Proteome of skinned single vastus lateralis fibres from brown bears (Ursus arctos) in the active summer season (1 to 417 of 1253)

Biopsies of the vastus lateralis were taken from free-ranging young brown bears in June, during their active period. Single fibres were chemically skinned, a treatment that permeabilizes the membrane and washes out many soluble proteins while keeping the contractile apparatus, and were then profiled one at a time by label-free proteomics. The same bears were also sampled during winter hibernation to study how muscle spares energy while they fast and are inactive.

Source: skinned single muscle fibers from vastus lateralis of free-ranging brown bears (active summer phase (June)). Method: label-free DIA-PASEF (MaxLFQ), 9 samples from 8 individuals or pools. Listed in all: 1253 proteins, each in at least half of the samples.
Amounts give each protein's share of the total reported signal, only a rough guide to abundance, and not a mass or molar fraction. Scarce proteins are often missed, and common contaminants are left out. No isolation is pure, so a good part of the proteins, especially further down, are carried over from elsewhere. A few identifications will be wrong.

• ACTA1 (actin, alpha skeletal muscle)	55000 ppm
• LOC113271214 (myosin-2)	53000 ppm
• ATP5F1B (ATP synthase subunit beta)	42000 ppm
• TPM2 (tropomyosin beta chain isoform X4)	30000 ppm
• LOC113271210 (myosin-8)	29000 ppm
• TNNT3 (troponin T, fast skeletal muscle isoform X2)	29000 ppm
• MYLPF (myosin regulatory light chain 2, skeletal muscle isoform)	21000 ppm
• TPM1 (tropomyosin alpha-1 chain isoform X9)	19000 ppm
• ATP5F1A (ATP synthase subunit alpha)	17000 ppm
• MYBPC1 (myosin-binding protein C, slow-type)	16000 ppm
• TTN (titin isoform X1)	15000 ppm
• ATP2A1 (Calcium-transporting ATPase)	15000 ppm
• SLC25A4 (ADP/ATP translocase 1)	14000 ppm
• ACTN2 (alpha-actinin-2 isoform X2)	14000 ppm
• CASQ1 (Calsequestrin)	13000 ppm
• TPM4 (tropomyosin alpha-4 chain isoform X3)	12000 ppm
• NEB (nebulin)	12000 ppm
• LOC113271209 (myosin-13 isoform X2)	11000 ppm
• TNNI2 (troponin I, fast skeletal muscle)	10000 ppm
• MYOM2 (myomesin-2)	9300 ppm
• CKM (creatine kinase M-type)	9100 ppm
• SLC25A3 (phosphate carrier protein, mitochondrial isoform X2)	8500 ppm
• DES (desmin)	8100 ppm
• MYL4 (myosin light chain 4 isoform X2)	7900 ppm
• MYL3 (myosin light chain 3)	7900 ppm
• LOC113271213 (myosin-1)	7100 ppm
• MYOM1 (myomesin-1 isoform X2)	7100 ppm
• ATP5F1C (ATP synthase subunit gamma)	6500 ppm
• LOC113256842 (cytochrome b-c1 complex subunit 1, mitochondrial isoform X2)	6300 ppm
• ACTN3 (alpha-actinin-3)	6300 ppm
• FLNC (filamin-C isoform X1)	6300 ppm
• LOC113249923 (nebulin-like)	6000 ppm
• VDAC2 (voltage-dependent anion-selective channel protein 2)	5700 ppm
• MYBPC2 (myosin-binding protein C, fast-type)	5600 ppm
• PDLIM5 (PDZ and LIM domain protein 5 isoform X4)	5400 ppm
• myosin-7	5300 ppm
• LDB3 (LIM domain-binding protein 3 isoform X7)	4800 ppm
• LOC113271212 (myosin-4 isoform X1)	4700 ppm
• VDAC1 (voltage-dependent anion-selective channel protein 1)	4700 ppm
• LOC113252181 (cytochrome c oxidase subunit 4 isoform 1, mitochondrial)	4600 ppm
• LOC113246147 (Histone H2B)	4400 ppm
• VDAC3 (voltage-dependent anion-selective channel protein 3)	4300 ppm
• LOC113247479 (Histone H2A)	4300 ppm
• MYOT (myotilin)	4100 ppm
• SLC25A12 (calcium-binding mitochondrial carrier protein Aralar1 isoform X2)	3800 ppm
• FHL1 (four and a half LIM domains protein 1 isoform X3)	3800 ppm
• ATP5PB (ATP synthase F(0) complex subunit B1, mitochondrial)	3700 ppm
• LOC113267995 (Cytochrome c oxidase subunit)	3600 ppm
• MDH2 (Malate dehydrogenase)	3300 ppm
• CMYA5 (cardiomyopathy-associated protein 5 isoform X2)	3300 ppm
• ACADVL (very long-chain specific acyl-CoA dehydrogenase, mitochondrial)	3200 ppm
• LOC113247619 (cytochrome c1, heme protein, mitochondrial)	3100 ppm
• ATP5PO (ATP synthase subunit O, mitochondrial)	3100 ppm
• PDHB (Pyruvate dehydrogenase E1 component subunit beta)	3000 ppm
• PPFIA3 (liprin-alpha-3 isoform X3)	2900 ppm, found in 8 of 9
• GOT2 (Aspartate aminotransferase)	2800 ppm
• LOC113267549 (cytochrome b-c1 complex subunit 2, mitochondrial isoform X1)	2800 ppm
• LDHB (L-lactate dehydrogenase)	2800 ppm
• HADHB (trifunctional enzyme subunit beta, mitochondrial isoform X1)	2700 ppm
• PDCD6IP (programmed cell death 6-interacting protein isoform X1)	2700 ppm
• SYNPO2 (synaptopodin-2 isoform X2)	2700 ppm
• DLST (dihydrolipoyllysine-residue succinyltransferase component of 2-oxoglutarate dehydrogenase complex, mitochondrial)	2600 ppm
• LOC113252198 (Cytochrome b-c1 complex subunit Rieske, mitochondrial)	2600 ppm
• HADHA (trifunctional enzyme subunit alpha, mitochondrial)	2600 ppm
• ALB (serum albumin isoform X1)	2500 ppm
• COX2 (Cytochrome c oxidase subunit 2)	2500 ppm
• DLD (Dihydrolipoyl dehydrogenase)	2400 ppm
• CKMT2 (creatine kinase S-type, mitochondrial)	2400 ppm
• SDHB (Succinate dehydrogenase [ubiquinone] iron-sulfur subunit, mitochondrial)	2300 ppm
• MYOZ1 (myozenin-1)	2200 ppm
• ACO2 (Aconitate hydratase, mitochondrial)	2200 ppm
• HSPA8 (heat shock cognate 71 kDa protein)	2200 ppm
• PKM (Pyruvate kinase)	2200 ppm
• COX1 (Cytochrome c oxidase subunit 1)	2200 ppm
• LOC113252883 (cytochrome c oxidase subunit 6C)	2200 ppm
• ENO3 (beta-enolase)	2100 ppm
• FLNA (filamin-A isoform X2)	2100 ppm
• SLC25A11 (mitochondrial 2-oxoglutarate/malate carrier protein)	2100 ppm
• CSE1L (exportin-2)	2000 ppm, found in 6 of 9
• NDUFV1 (NADH dehydrogenase [ubiquinone] flavoprotein 1, mitochondrial)	2000 ppm
• ACSL1 (long-chain-fatty-acid--CoA ligase 1 isoform X2)	2000 ppm
• PDLIM7 (PDZ and LIM domain protein 7 isoform X9)	2000 ppm
• DLAT (Acetyltransferase component of pyruvate dehydrogenase complex)	1900 ppm
• OGDH (2-oxoglutarate dehydrogenase, mitochondrial)	1900 ppm
• IMMT (MICOS complex subunit MIC60)	1900 ppm
• SDHA (Succinate dehydrogenase [ubiquinone] flavoprotein subunit, mitochondrial)	1900 ppm
• NDUFS1 (NADH-ubiquinone oxidoreductase 75 kDa subunit, mitochondrial)	1900 ppm
• MYOM3 (myomesin-3)	1800 ppm
• NDUFA9 (NADH dehydrogenase [ubiquinone] 1 alpha subcomplex subunit 9, mitochondrial isoform X1)	1800 ppm
• PDHA1 (Pyruvate dehydrogenase E1 component subunit alpha)	1800 ppm
• IDH2 (Isocitrate dehydrogenase)	1800 ppm
• SRL (sarcalumenin)	1600 ppm
• KLHL41 (kelch-like protein 41)	1600 ppm
• NDUFS2 (NADH dehydrogenase [ubiquinone] iron-sulfur protein 2, mitochondrial isoform X1)	1600 ppm
• AIFM1 (apoptosis-inducing factor 1, mitochondrial)	1600 ppm
• LOC113250233 (plectin-like)	1600 ppm
• CS (Citrate synthase)	1600 ppm
• RPS27A (ubiquitin-40S ribosomal protein S27a)	1400 ppm
• CRYAB (alpha-crystallin B chain)	1400 ppm
• AGL (glycogen debranching enzyme)	1400 ppm
• LOC113247645 (plectin-like isoform X4)	1400 ppm
• SUCLA2 (Succinate--CoA ligase)	1400 ppm
• NDUFA8 (NADH dehydrogenase [ubiquinone] 1 alpha subcomplex subunit 8)	1400 ppm
• NNT (NAD(P) transhydrogenase, mitochondrial)	1400 ppm
• NDUFB10 (NADH dehydrogenase [ubiquinone] 1 beta subcomplex subunit 10)	1300 ppm
• NDUFS4 (NADH dehydrogenase [ubiquinone] iron-sulfur protein 4, mitochondrial)	1300 ppm
• HSPA9 (stress-70 protein, mitochondrial)	1300 ppm
• ATP5PD (ATP synthase subunit d, mitochondrial)	1300 ppm
• PYGM (Alpha-1,4 glucan phosphorylase)	1300 ppm
• CHCHD3 (MICOS complex subunit)	1300 ppm
• GAPDH (Glyceraldehyde-3-phosphate dehydrogenase)	1300 ppm
• HSPB1 (heat shock protein beta-1)	1300 ppm
• LOC113250431 (Tubulin alpha chain)	1300 ppm
• NDUFB3 (NADH dehydrogenase [ubiquinone] 1 beta subcomplex subunit 3)	1200 ppm
• CAPZB (F-actin-capping protein subunit beta)	1200 ppm
• ATP5IF1 (ATPase inhibitor, mitochondrial)	1200 ppm
• NIPSNAP2 (protein NipSnap homolog 2)	1200 ppm
• HADH (hydroxyacyl-coenzyme A dehydrogenase, mitochondrial)	1200 ppm
• SYNM (synemin)	1200 ppm
• ATP2A2 (Calcium-transporting ATPase)	1200 ppm
• LOC113264266 (histone H1.4)	1100 ppm
• LOC113264214 (uncharacterized protein LOC113264218)	1100 ppm
• LOC113248288 (hemoglobin subunit beta)	1100 ppm
• ATP5MF (ATP synthase subunit f, mitochondrial)	1100 ppm
• PRDX3 (Peroxiredoxin)	1100 ppm
• RYR1 (ryanodine receptor 1)	1100 ppm
• NDUFA10 (NADH dehydrogenase [ubiquinone] 1 alpha subcomplex subunit 10, mitochondrial)	1100 ppm
• IDH3A (Isocitrate dehydrogenase)	1100 ppm
• CAPZA2 (F-actin-capping protein subunit alpha)	1100 ppm
• ENO1 (alpha-enolase)	1000 ppm
• RTN4 (Reticulon)	1000 ppm
• CPT1B (carnitine O-palmitoyltransferase 1, muscle isoform isoform X1)	1000 ppm
• NDUFS3 (NADH dehydrogenase [ubiquinone] iron-sulfur protein 3, mitochondrial isoform X2)	1000 ppm
• NDUFA13 (NADH dehydrogenase [ubiquinone] 1 alpha subcomplex subunit 13)	990 ppm
• ASPH (aspartyl/asparaginyl beta-hydroxylase isoform X1)	990 ppm
• PDHX (Dihydrolipoamide acetyltransferase component of pyruvate dehydrogenase complex)	960 ppm
• OBSCN (obscurin)	950 ppm
• STBD1 (starch-binding domain-containing protein 1)	930 ppm
• LOC113267916 (myosin-16)	930 ppm
• ATP5MG (ATP synthase subunit)	890 ppm
• PDLIM3 (PDZ and LIM domain protein 3 isoform X2)	860 ppm
• ATP6 (ATP synthase subunit a)	850 ppm
• LOC113252908 (Cytochrome b-c1 complex subunit 7)	850 ppm
• TMOD4 (tropomodulin-4)	830 ppm
• MYBPH (myosin-binding protein H)	820 ppm
• SMYD1 (histone-lysine N-methyltransferase SMYD1 isoform X1)	820 ppm
• CISD1 (CDGSH iron-sulfur domain-containing protein 1 isoform X1)	810 ppm
• NDUFA4 (cytochrome c oxidase subunit NDUFA4)	810 ppm
• SYPL2 (synaptophysin-like protein 2)	800 ppm
• PHB (Prohibitin)	800 ppm
• EEF1A2 (Elongation factor 1-alpha)	800 ppm
• IGFN1 (immunoglobulin-like and fibronectin type III domain-containing protein 1)	800 ppm
• C1QBP (complement component 1 Q subcomponent-binding protein, mitochondrial)	770 ppm
• PHB2 (Prohibitin)	770 ppm
• MYOZ3 (myozenin-3)	760 ppm
• RTN2 (Reticulon)	750 ppm
• SOD2 (Superoxide dismutase)	750 ppm
• IDH3B (Isocitrate dehydrogenase)	750 ppm
• LOC113248414 (Tubulin beta chain)	740 ppm
• COQ8A (atypical kinase COQ8A, mitochondrial)	740 ppm
• AMPD1 (AMP deaminase)	740 ppm
• SAMM50 (sorting and assembly machinery component 50 homolog)	730 ppm
• ACAA2 (3-ketoacyl-CoA thiolase, mitochondrial)	730 ppm
• NDUFA12 (NADH dehydrogenase [ubiquinone] 1 alpha subcomplex subunit 12)	720 ppm
• SPTAN1 (spectrin alpha chain, non-erythrocytic 1 isoform X4)	720 ppm
• ACADM (medium-chain specific acyl-CoA dehydrogenase, mitochondrial)	700 ppm
• LOC113250195 (heat shock 70 kDa protein 1)	700 ppm
• TNNC2 (troponin C, skeletal muscle)	680 ppm
• PRPF8 (pre-mRNA-processing-splicing factor 8)	670 ppm
• NDUFA2 (NADH dehydrogenase [ubiquinone] 1 alpha subcomplex subunit 2)	650 ppm
• NDUFS7 (NADH dehydrogenase [ubiquinone] iron-sulfur protein 7, mitochondrial isoform X1)	650 ppm
• HBA1 (hemoglobin subunit alpha)	650 ppm
• IDH3G (Isocitrate dehydrogenase)	650 ppm
• LOC113246689 (cytochrome c oxidase subunit 5B, mitochondrial)	650 ppm
• ETFDH (Electron transfer flavoprotein-ubiquinone oxidoreductase)	640 ppm
• HSPD1 (60 kDa heat shock protein, mitochondrial)	630 ppm
• COQ10A (coenzyme Q-binding protein COQ10 homolog A, mitochondrial isoform X2)	630 ppm
• SYNPO2L (synaptopodin 2-like protein)	630 ppm
• LMNA (lamin)	630 ppm
• NDUFV2 (NADH dehydrogenase [ubiquinone] flavoprotein 2, mitochondrial)	610 ppm
• NDUFB5 (NADH dehydrogenase [ubiquinone] 1 beta subcomplex subunit 5, mitochondrial isoform X1)	610 ppm
• ALDOA (Fructose-bisphosphate aldolase)	600 ppm
• BSG (basigin)	590 ppm
• DSP (desmoplakin isoform X1)	590 ppm
• LOC113247480 (Histone H2B)	590 ppm
• KRT19 (keratin, type I cytoskeletal 19)	580 ppm
• TMEM38A (trimeric intracellular cation channel type A)	580 ppm
• CRAT (carnitine O-acetyltransferase isoform X2)	580 ppm
• CUNH1orf68 (skin-specific protein 32)	570 ppm
• GYG1 (glycogenin-1 isoform X2)	570 ppm
• TUFM (Elongation factor Tu)	570 ppm
• TLN2 (talin-2)	570 ppm
• LOC113246737 (Sodium/potassium-transporting ATPase subunit alpha)	570 ppm
• LOC113261724 (cytochrome b-c1 complex subunit 8)	570 ppm
• AKAP2 (A-kinase anchor protein 2 isoform X4)	560 ppm
• ND1 (NADH-ubiquinone oxidoreductase chain 1)	560 ppm
• ACTB (actin, cytoplasmic 2)	560 ppm
• PLIN4 (perilipin-4)	550 ppm
• MPC2 (Mitochondrial pyruvate carrier)	550 ppm
• LOC113265126 (L-lactate dehydrogenase)	530 ppm
• LOC113245020 (cytochrome b-c1 complex subunit 9)	530 ppm
• MTCH2 (mitochondrial carrier homolog 2 isoform X1)	510 ppm
• LOC113264263 (histone H1.5)	510 ppm
• COQ9 (Ubiquinone biosynthesis protein)	510 ppm
• COL1A2 (collagen alpha-2(I) chain)	500 ppm
• RAB35 (ras-related protein Rab-35 isoform X1)	500 ppm
• NDUFS5 (NADH dehydrogenase [ubiquinone] iron-sulfur protein 5)	500 ppm
• GYS1 (Glycogen [starch] synthase)	490 ppm
• DMD (dystrophin isoform X1)	480 ppm
• LOC113244847 (cytochrome c oxidase subunit 7A1, mitochondrial)	480 ppm
• LOC113246846 (fumarate hydratase, mitochondrial)	480 ppm
• SLC25A20 (mitochondrial carnitine/acylcarnitine carrier protein)	480 ppm
• HSDL2 (hydroxysteroid dehydrogenase-like protein 2 isoform X1)	470 ppm
• MYH7B (myosin-7B isoform X2)	470 ppm
• RPS7 (40S ribosomal protein S7)	460 ppm
• NDUFA6 (NADH dehydrogenase [ubiquinone] 1 alpha subcomplex subunit 6)	460 ppm
• TRDN (triadin)	460 ppm
• RPS9 (40S ribosomal protein S9)	450 ppm
• RPL27 (60S ribosomal protein L27)	450 ppm
• RPL26 (60S ribosomal protein L26)	450 ppm
• LOC113242529 (NADH-cytochrome b5 reductase)	440 ppm
• RPS16 (40S ribosomal protein S16 isoform X2)	440 ppm
• FUNDC2 (FUN14 domain-containing protein 2 isoform X2)	430 ppm
• CLTB (Clathrin light chain)	430 ppm
• RPL10 (60S ribosomal protein L10 isoform X1)	430 ppm
• APOO (MICOS complex subunit)	430 ppm
• PYGB (Alpha-1,4 glucan phosphorylase)	420 ppm
• TNNI1 (troponin I, slow skeletal muscle)	420 ppm
• LOC113241692 (NADH-cytochrome b5 reductase)	410 ppm
• ACTN4 (alpha-actinin-4 isoform X3)	410 ppm
• LOC113270361 (acyl-coenzyme A thioesterase 1-like)	410 ppm
• BIN1 (myc box-dependent-interacting protein 1 isoform X6)	410 ppm
• COL3A1 (collagen alpha-1(III) chain)	400 ppm
• RPL27A (60S ribosomal protein L27a)	400 ppm
• KLHL40 (kelch-like protein 40)	400 ppm
• ATP1B1 (Sodium/potassium-transporting ATPase subunit beta)	400 ppm
• ACAT1 (acetyl-CoA acetyltransferase, mitochondrial isoform X1)	400 ppm
• CSRP3 (cysteine and glycine-rich protein 3 isoform X2)	390 ppm
• TRIM72 (tripartite motif-containing protein 72)	390 ppm
• FHL3 (four and a half LIM domains protein 3)	390 ppm
• ECHS1 (enoyl-CoA hydratase, mitochondrial)	390 ppm
• RACK1 (receptor of activated protein C kinase 1)	380 ppm
• ETFB (Electron transfer flavoprotein subunit beta)	380 ppm
• NRAP (nebulin-related-anchoring protein)	380 ppm
• LMO7 (LIM domain only protein 7 isoform X5)	380 ppm
• CACNA2D1 (voltage-dependent calcium channel subunit alpha-2/delta-1 isoform X1)	380 ppm
• ACADS (short-chain specific acyl-CoA dehydrogenase, mitochondrial isoform X1)	380 ppm
• HSP90AB1 (heat shock protein HSP 90-beta)	380 ppm
• LOC113249115 (NADH dehydrogenase [ubiquinone] iron-sulfur protein 6, mitochondrial)	380 ppm
• ANXA2 (Annexin)	380 ppm
• PFKM (ATP-dependent 6-phosphofructokinase)	370 ppm
• NDUFB6 (NADH dehydrogenase [ubiquinone] 1 beta subcomplex subunit 6 isoform X1)	370 ppm
• TMEM38B (trimeric intracellular cation channel type B isoform X2)	370 ppm, found in 8 of 9
• SUCLG1 (Succinate--CoA ligase)	370 ppm
• XIRP1 (xin actin-binding repeat-containing protein 1)	370 ppm
• AHNAK (neuroblast differentiation-associated protein AHNAK isoform X1)	360 ppm
• ATP5F1D (ATP synthase subunit delta, mitochondrial)	360 ppm
• ATP8 (ATP synthase protein 8)	360 ppm
• SYNPO (synaptopodin isoform X2)	350 ppm
• SLC25A6 (ADP/ATP translocase 3)	350 ppm
• ETFA (Electron transfer flavoprotein subunit alpha)	350 ppm
• NDUFC2 (NADH dehydrogenase [ubiquinone] 1 subunit C2)	340 ppm
• CES1 (Carboxylic ester hydrolase)	340 ppm
• HHATL (protein-cysteine N-palmitoyltransferase HHAT-like protein)	340 ppm
• LACTB (serine beta-lactamase-like protein LACTB, mitochondrial isoform X1)	340 ppm
• LOC113246025 (dehydrogenase/reductase SDR family member 4 isoform X1)	340 ppm
• LOC113271211 (myosin-3)	330 ppm, found in 8 of 9
• RPS3 (40S ribosomal protein S3)	330 ppm
• SCCPDH (saccharopine dehydrogenase-like oxidoreductase isoform X1)	330 ppm
• CAMK2D (calcium/calmodulin-dependent protein kinase type II subunit delta isoform X1)	320 ppm
• RPL12 (60S ribosomal protein L12)	320 ppm
• ATP5ME (ATP synthase subunit e, mitochondrial)	320 ppm
• MID1 (E3 ubiquitin-protein ligase Midline-1 isoform X1)	320 ppm
• ATP5F1E (ATP synthase subunit epsilon, mitochondrial)	320 ppm
• MACROD1 (O-acetyl-ADP-ribose deacetylase MACROD1)	310 ppm
• TUBB (Tubulin beta chain)	310 ppm
• OPA1 (dynamin-like 120 kDa protein, mitochondrial isoform X4)	310 ppm
• ND5 (NADH-ubiquinone oxidoreductase chain 5)	310 ppm
• LOC113245319 (tropomyosin alpha-3 chain isoform X2)	310 ppm
• RPS14 (40S ribosomal protein S14 isoform X2)	310 ppm
• HMCN2 (hemicentin-2)	310 ppm, found in 6 of 9
• SPEG (striated muscle preferentially expressed protein kinase)	300 ppm
• RPL9 (60S ribosomal protein L9)	300 ppm
• ND2 (NADH-ubiquinone oxidoreductase chain 2)	300 ppm
• EEF2 (elongation factor 2)	300 ppm
• RPS11 (40S ribosomal protein S11)	300 ppm
• RPL7 (60S ribosomal protein L7)	300 ppm
• NDRG2 (protein NDRG2 isoform X2)	300 ppm
• XIRP2 (xin actin-binding repeat-containing protein 2 isoform X1)	300 ppm
• RPL23A (60S ribosomal protein L23a)	300 ppm
• AFG3L2 (AFG3-like protein 2)	290 ppm
• DYSF (dysferlin isoform X1)	290 ppm
• TNNT1 (troponin T, slow skeletal muscle)	290 ppm
• UPF2 (regulator of nonsense transcripts 2)	290 ppm, found in 8 of 9
• ECI1 (enoyl-CoA delta isomerase 1, mitochondrial isoform X1)	290 ppm
• RPS4X (40S ribosomal protein S4)	290 ppm
• MB (Myoglobin)	280 ppm
• LOC113256403 (nascent polypeptide-associated complex subunit alpha, muscle-specific form-like isoform X1)	280 ppm
• BLMH (Bleomycin hydrolase)	280 ppm
• MYPN (myopalladin)	280 ppm
• COQ6 (Ubiquinone biosynthesis monooxygenase COQ6, mitochondrial)	280 ppm
• LOC113241797 (histone H1.0)	280 ppm
• SNTA1 (alpha-1-syntrophin isoform X1)	280 ppm
• RPL22 (60S ribosomal protein L22 isoform X2)	280 ppm
• TMED10 (transmembrane emp24 domain-containing protein 10)	280 ppm
• NDUFA7 (NADH dehydrogenase [ubiquinone] 1 alpha subcomplex subunit 7)	280 ppm
• LMOD3 (leiomodin-3)	280 ppm
• ANK3 (ankyrin-3 isoform X1)	270 ppm
• CAV3 (Caveolin)	270 ppm
• ANK2 (ankyrin-2 isoform X2)	270 ppm
• RPS13 (40S ribosomal protein S13)	270 ppm
• LOC113261698 (cytochrome c)	270 ppm
• FITM1 (fat storage-inducing transmembrane protein 1)	270 ppm
• MRPS36 (28S ribosomal protein S36, mitochondrial)	270 ppm
• ATP5MD (up-regulated during skeletal muscle growth protein 5)	270 ppm
• RPL11 (60S ribosomal protein L11)	270 ppm
• TMEM11 (transmembrane protein 11, mitochondrial isoform X2)	260 ppm
• REEP5 (Receptor expression-enhancing protein)	260 ppm
• NDUFB7 (NADH dehydrogenase [ubiquinone] 1 beta subcomplex subunit 7)	260 ppm
• RPL38 (60S ribosomal protein L38)	260 ppm
• SFN (14-3-3 protein sigma)	260 ppm, found in 8 of 9
• CAVIN4 (caveolae-associated protein 4)	260 ppm
• RAB10 (ras-related protein Rab-10)	260 ppm
• HSPG2 (basement membrane-specific heparan sulfate proteoglycan core protein isoform X3)	260 ppm
• CAT (Catalase)	250 ppm
• RPS3A (40S ribosomal protein S3a)	250 ppm
• TMEM126A (transmembrane protein 126A)	250 ppm
• LOC113260332 (Thioredoxin)	250 ppm
• RPS25 (40S ribosomal protein S25)	250 ppm
• EPHX1 (Epoxide hydrolase)	250 ppm
• HSPA5 (endoplasmic reticulum chaperone BiP)	250 ppm
• ALDH2 (aldehyde dehydrogenase, mitochondrial)	250 ppm
• RPS18 (40S ribosomal protein S18 isoform X1)	250 ppm
• TUBA8 (Tubulin alpha chain)	250 ppm
• LOC113240981 (cytochrome c oxidase subunit 5A, mitochondrial)	240 ppm
• RAP1A (ras-related protein Rap-1A)	240 ppm
• CHDH (Choline dehydrogenase)	240 ppm
• PLN (Cardiac phospholamban)	240 ppm
• RPL13 (60S ribosomal protein L13)	240 ppm
• RPL13A (60S ribosomal protein L13a)	240 ppm
• PSMD6 (26S proteasome non-ATPase regulatory subunit 6)	240 ppm, found in 8 of 9
• PPP1R3A (protein phosphatase 1 regulatory subunit 3A)	240 ppm
• LOC113245168 (tropomyosin alpha-3 chain-like)	240 ppm
• ALDH6A1 (methylmalonate-semialdehyde dehydrogenase [acylating], mitochondrial)	230 ppm
• RPL28 (60S ribosomal protein L28)	230 ppm
• LMNB2 (lamin-B2)	230 ppm
• NCEH1 (neutral cholesterol ester hydrolase 1)	230 ppm
• LOC113256824 (SH3 domain-binding glutamic acid-rich protein-like)	230 ppm
• COL1A1 (collagen alpha-1(I) chain isoform X1)	230 ppm
• RPS19 (40S ribosomal protein S19)	230 ppm
• MAOB (Amine oxidase)	230 ppm
• RPL10A (Ribosomal protein)	220 ppm
• SNTB1 (beta-1-syntrophin)	220 ppm
• RPL31 (60S ribosomal protein L31 isoform X2)	220 ppm
• HNRNPA2B1 (heterogeneous nuclear ribonucleoproteins A2/B1 isoform X3)	220 ppm
• RPS20 (40S ribosomal protein S20)	220 ppm
• STIM1 (stromal interaction molecule 1 isoform X2)	220 ppm
• SGCD (delta-sarcoglycan)	220 ppm
• VAPB (vesicle-associated membrane protein-associated protein B/C)	220 ppm
• JPH1 (Junctophilin)	220 ppm
• RPL35 (60S ribosomal protein L35)	220 ppm
• RPLP0 (60S acidic ribosomal protein P0)	220 ppm
• YBX3 (Y-box-binding protein 3 isoform X2)	220 ppm
• PRDX1 (Peroxiredoxin)	220 ppm
• VIM (vimentin)	220 ppm
• PGM1 (phosphoglucomutase-1 isoform X2)	220 ppm
• RPS8 (40S ribosomal protein S8)	220 ppm
• HSPB6 (heat shock protein beta-6)	210 ppm
• RPL7A (60S ribosomal protein L7a)	210 ppm
• AMACR (alpha-methylacyl-CoA racemase isoform X1)	210 ppm
• PABPC4 (Polyadenylate-binding protein)	210 ppm
• LETM1 (mitochondrial proton/calcium exchanger protein)	210 ppm
• JUP (junction plakoglobin)	210 ppm
• MYL2 (myosin regulatory light chain 2, ventricular/cardiac muscle isoform)	210 ppm
• TNNC1 (troponin C, slow skeletal and cardiac muscles)	210 ppm
• EEF1G (elongation factor 1-gamma)	210 ppm
• APOA1 (apolipoprotein A-I)	210 ppm
• MYH9 (myosin-9)	210 ppm
• NDUFAB1 (Acyl carrier protein)	210 ppm, found in 8 of 9
• LRPPRC (leucine-rich PPR motif-containing protein, mitochondrial)	200 ppm
• COL4A2 (collagen alpha-2(IV) chain)	200 ppm, found in 8 of 9
• BTF3 (Transcription factor BTF3)	200 ppm, found in 8 of 9
• MCU (Calcium uniporter protein)	200 ppm
• ANXA6 (Annexin)	200 ppm
• CALU (calumenin isoform X1)	200 ppm
• FAM162A (protein FAM162A)	200 ppm
• CANX (calnexin)	200 ppm
• RPS23 (40S ribosomal protein S23)	200 ppm
• LMCD1 (LIM and cysteine-rich domains protein 1 isoform X1)	200 ppm
• CAMK2A (calcium/calmodulin-dependent protein kinase type II subunit alpha isoform X1)	200 ppm
• CACNA1S (Voltage-dependent L-type calcium channel subunit alpha)	200 ppm
• PHKG1 (phosphorylase b kinase gamma catalytic chain, skeletal muscle/heart isoform)	200 ppm
• RPL30 (60S ribosomal protein L30)	190 ppm
• SVIL (supervillin isoform X2)	190 ppm
• SLC27A1 (long-chain fatty acid transport protein 1)	190 ppm
• CPT2 (carnitine O-palmitoyltransferase 2, mitochondrial)	190 ppm
• YWHAE (14-3-3 protein epsilon)	190 ppm
• CUNH19orf70 (MICOS complex subunit MIC13)	190 ppm
• LOC113249623 (cytochrome P450 4A6-like isoform X1)	190 ppm
• RPS6 (40S ribosomal protein S6)	190 ppm
• FXR1 (fragile X mental retardation syndrome-related protein 1 isoform X1)	190 ppm
• TIMM21 (mitochondrial import inner membrane translocase subunit Tim21)	190 ppm
• PHKB (Phosphorylase b kinase regulatory subunit)	190 ppm
• TCP1 (T-complex protein 1 subunit alpha)	190 ppm
• ACTR2 (Actin-related protein 2)	190 ppm
• DECR1 (2,4-dienoyl-CoA reductase, mitochondrial)	190 ppm
• NDUFB11 (NADH dehydrogenase [ubiquinone] 1 beta subcomplex subunit 11, mitochondrial)	190 ppm
• SSPN (sarcospan isoform X1)	190 ppm
• APOBEC2 (C->U-editing enzyme APOBEC-2)	190 ppm
• RPL6 (60S ribosomal protein L6)	190 ppm
• MT-CYB (Cytochrome b)	190 ppm
• NDUFA5 (NADH dehydrogenase [ubiquinone] 1 alpha subcomplex subunit 5)	180 ppm
• ACTN1 (alpha-actinin-1 isoform X4)	180 ppm, found in 8 of 9
• VCL (vinculin isoform X2)	180 ppm
• PRKAR2A (cAMP-dependent protein kinase type II-alpha regulatory subunit)	180 ppm
• RAB1B (ras-related protein Rab-1B isoform X2)	180 ppm
• SGCG (gamma-sarcoglycan isoform X2)	180 ppm

The most abundant proteins are those of the sarcomere: skeletal actin, myosin heavy chains (listed under gene-model names such as myosin-2, the MYH2 product typical of type 2A fibres), tropomyosins, troponins, myosin light chains, titin and nebulin, together with ATP synthase subunits and other inner mitochondrial membrane proteins. Fast isoforms such as troponin T3, troponin I2, MYLPF and the SERCA1 pump rank high, consistent with a fibre population dominated by fast type 2A fibres. Because skinning removes much of the soluble cytosol, soluble enzymes such as lactate dehydrogenase are under-represented relative to intact muscle. Values are each protein's share of total fibre intensity, not absolute amounts. The nine replicates come from eight bears, one of which was sampled in two summers.